**pqn-53 (Prion-like-(Q/N-rich)-domain-bearing protein) in Caenorhabditis elegans**

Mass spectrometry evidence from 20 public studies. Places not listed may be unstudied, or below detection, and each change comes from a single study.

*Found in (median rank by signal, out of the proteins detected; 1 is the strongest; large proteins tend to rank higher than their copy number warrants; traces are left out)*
gonad [no. 860 of 2500 (1 study)]
whole animal [no. 1300 of 5000 (3 studies, 1200 to 1500)]
embryo [no. 870 of 1900 (1 study)]
adult worm [no. 980 of 2100 (1 study)]
young adult [no. 1600 of 5400 (1 study)]
whole organism [no. 1600 of 4100 (6 studies, 1200 to 2500)]
whole body [no. 2000 of 5100 (4 studies, 1600 to 2200)]

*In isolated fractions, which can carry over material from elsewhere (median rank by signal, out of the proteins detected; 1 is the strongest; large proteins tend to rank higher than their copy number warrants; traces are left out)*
whole animal, insoluble fraction [no. 1000 of 3900 (1 study)]

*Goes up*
adult day 10 vs adult day 5 — single whole adult Caenorhabditis elegans worms — 2.2× (n=10)
day 6 vs day 0, wild type — insoluble protein aggregates from Caenorhabditis elegans — 1.9× (n=3)
added Hsp16.2 vs no added chaperone — insoluble fraction of lysate from non-synchronized hsp-17 deletion Caenorhabditis elegans heated at 37 °C — 2.8× (n=4)

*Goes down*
adult day 5 vs adult day 1 — single whole adult Caenorhabditis elegans worms — 2.6× (n=11)
UV-B (60 mJ/cm2, 6 h) vs mock treatment — whole L1 larvae of Caenorhabditis elegans lin-52(n771) mutants — 1.7× (n=5)
added Hsp17 vs no added chaperone — soluble fraction of lysate from non-synchronized hsp-17 deletion Caenorhabditis elegans heated at 37 °C — 1.8× (n=4)
added Sip1 vs no added chaperone — insoluble fraction of lysate from non-synchronized hsp-17 deletion Caenorhabditis elegans heated at 37 °C — 3× (n=4)
day 15 vs day 1 of adulthood, wild type — whole adult C. elegans worms — 2.7× (n=4)
tif-1A RNAi vs control RNAi at adult day 12 — whole adult Caenorhabditis elegans worms fed E. coli HT115 — 1.8× (n=5)

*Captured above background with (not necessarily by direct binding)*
UV-crosslinked vs non-crosslinked oligo(dT) capture, wild type — oligo(dT) pull-downs from young adult wild-type Caenorhabditis elegans worms — 11× (n=2)

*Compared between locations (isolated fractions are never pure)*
gonad vs intestine, single-worm tissue — Caenorhabditis elegans — quantified only in gonad, 1 worm (n=6)
gonad vs intestine, tissue pooled from five worms — Caenorhabditis elegans — 8× higher (n=4)